**Solanum lycopersicum LOC101253410 – NAD(P)-binding domain-containing protein**

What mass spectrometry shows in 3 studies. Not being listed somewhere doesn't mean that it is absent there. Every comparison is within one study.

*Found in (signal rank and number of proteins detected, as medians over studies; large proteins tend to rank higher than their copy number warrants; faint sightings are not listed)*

- leaf [no. 57 of 2100 (1 study)]
- stamen [no. 420 of 2100 (1 study)]

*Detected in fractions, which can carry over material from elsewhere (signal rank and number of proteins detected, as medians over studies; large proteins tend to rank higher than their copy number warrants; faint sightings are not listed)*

- phloem exudate [no. 180 of 1900 (1 study)]